Kank4 – KN motif and ankyrin repeat domain-containing protein 4, Mus musculus [Q6P9J5]

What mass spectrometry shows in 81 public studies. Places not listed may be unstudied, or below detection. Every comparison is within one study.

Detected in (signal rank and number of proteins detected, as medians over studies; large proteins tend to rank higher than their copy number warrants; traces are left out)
- mesangial cells — #210 of 3500 (1 study)
- glomeruli — #700 of 9700 (1 study)
- glomerular endothelial cells — #490 of 4000 (1 study)
- superior mesenteric artery — #430 of 2400 (1 study)
- kidney glomerulus — #900 of 8800 (1 study)
- glomerulus — #900 of 4200 (5 studies, 690 to 1600)
- sciatic nerve — #1100 of 5500 (6 studies, 250 to 2300)
- cerebral microvessels — #960 of 2300 (1 study)
- peripheral nerve — #1300 of 2900 (1 study)
- spinal cord — #1800 of 5400 (2 studies, 1700 to 1900)
- dorsal root ganglion — #2600 of 7900 (3 studies, 900 to 2800)
- brain endothelial cells — #2400 of 5500 (3 studies, 1400 to 3700)
- embryo head — #3000 of 7400 (1 study)
- lung — #2700 of 6000 (14 studies, middle half 2000 to 3400)
- midbrain — #2600 of 5100 (1 study)
- forebrain — #3500 of 7600 (1 study)
- lung fibroblasts — #3600 of 7100 (1 study)
- brain — #3500 of 6900 (11 studies, middle half 3400 to 4000)
- embryonic stem cells — #3500 of 6500 (6 studies, 1700 to 5100)
- thoracic aorta — #3800 of 7900 (1 study)
- dentate gyrus — #3000 of 4700 (1 study)
- thalamus — #4100 of 8800 (1 study)
- kidney — #3800 of 7400 (6 studies, 2600 to 5500)
- cerebellum — #4000 of 6500 (2 studies, 3200 to 4700)
- hippocampus — #4500 of 7100 (4 studies, 2700 to 5500)
- striatum — #5200 of 8800 (1 study)
- colon — #5400 of 8800 (1 study)
- ovary — #5400 of 7900 (1 study)

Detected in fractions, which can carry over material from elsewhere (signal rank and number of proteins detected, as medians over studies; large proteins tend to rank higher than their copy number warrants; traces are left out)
- brain microvessels, microvascular fragments — #2700 of 9100 (1 study)

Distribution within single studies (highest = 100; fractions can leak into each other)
- mesangial cells 100, glomerular endothelial cells 41, podocytes 1
- cerebellum 100, hippocampus 39, cerebral cortex 38
- sciatic nerve 100, dorsal root ganglion 54, dorsal spinal cord 36

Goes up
- smooth muscle Srf knockout vs Cre-negative control — whole aorta of Srf-floxed mice treated with tamoxifen — 2-fold (n=6)
- smooth muscle Srf knockout vs Cre-negative control, both infused with angiotensin II — whole aorta of Srf-floxed mice treated with tamoxifen — 1.7-fold (n=6)
- high-fat diet-induced obesity vs chow-fed control — inguinal white adipose tissue of adult male C57BL/6J mice — quantified only in high-fat diet (n=5)

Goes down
- high-fat diet vs normal chow diet — aorta arch of adult male Ldlr-/- mice — 1.7-fold (n=5)
- 72 h of epiblast-like cell induction vs untreated — mouse embryonic stem cells (E14TG2a) differentiated towards epiblast-like cells — 1.8-fold (n=4)
- XO vs XX wild type — female 1.8 XX mouse embryonic stem cells — 3-fold (n=6)
- Klhl13 and Dusp9 heterozygous deletion vs XX wild type — female 1.8 XX mouse embryonic stem cells — 1.7-fold (n=6)
- 4 weeks vs 1 week of age — kidney of C57BL/6J mice — 1.9-fold (n=10)
- smooth muscle-specific LRP1 knockout vs wild type — superior mesenteric artery of 14-week-old mice — 1.9-fold (n=4)

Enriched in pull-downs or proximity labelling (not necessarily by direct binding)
- EU-labelled vs no-EU control, 2 h of NANOG degradation — EU-RNA click-chemistry pull-downs from mouse embryonic stem cells — quantified only in EU 2 h (n=3)
- anti-SPOCD1 IP vs control rabbit serum IP, wild-type testes — immunoprecipitates from E16.5 foetal testes of mice — quantified only in SPOCD1 IP wild-type (n=3)
- R3 peptide pull-down vs A3 control peptide pull-down — pull-downs with biotinylated peptides from sciatic nerve axoplasm of mice — 20-fold (n=3)
- APEX2 labeling vs APEX2-negative control — streptavidin pull-downs from striatum of adult mice with APEX2 expressed in dopaminergic neurons — quantified only in Str APEX2 (n=4)
- Anxa1-Cre APEX2 pull-down vs Cre-negative control, Lrrk2 G2019S vehicle — streptavidin pull-downs of APEX2-biotinylated proteins from the striatum of adult mice with Anxa1-Cre-targeted dopamine axons — quantified only in G2019S vehicle (n=3)
- Anxa1-Cre APEX2 pull-down vs Cre-negative control, Lrrk2 G2019S vehicle — streptavidin pull-downs of APEX2-biotinylated proteins from the substantia nigra pars compacta of adult mice with Anxa1-Cre-targeted dopamine neurons — quantified only in G2019S vehicle (n=3)

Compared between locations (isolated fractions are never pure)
- isolated brain endothelial cells vs full brain tissue — Mus musculus — 2.1-fold higher (n=4)
- dorsal spinal cord vs dorsal root ganglia — Mus musculus — 1.5-fold lower (n=6)
- kidney vs liver, ZT7 — Mus musculus nuclear extract — quantified only in Kidney ZT7 (n=3)
- lung vs liver, ZT7 — Mus musculus nuclear extract — quantified only in Lung ZT7 (n=3)
- lung vs liver, ZT10 — Mus musculus nuclear extract — quantified only in Lung ZT10 (n=3)
- mesangial cells vs endothelial cells — Mus musculus — 2.5-fold higher (n=5)
- podocytes vs endothelial cells — Mus musculus — 33-fold lower (n=5)

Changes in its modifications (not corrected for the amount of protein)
- S144 phosphorylation (Q6P9J5): 4OHT induction of cRAF-ErT2 (2 h) vs non-induced, both with DMSO — Erk1-knockout, Erk2-null mouse embryonic stem cells expressing analogue-sensitive Erk2 Q103A and inducible cRAF-ErT2 — 1.5-fold lower (n=3)
- S144 phosphorylation (Q6P9J5): 450 mOsm/l medium vs 350 mOsm/l control, both at 37 °C — quiescent primary lung fibroblasts from mice, grown to confluence in culture — 1.4-fold higher (n=2)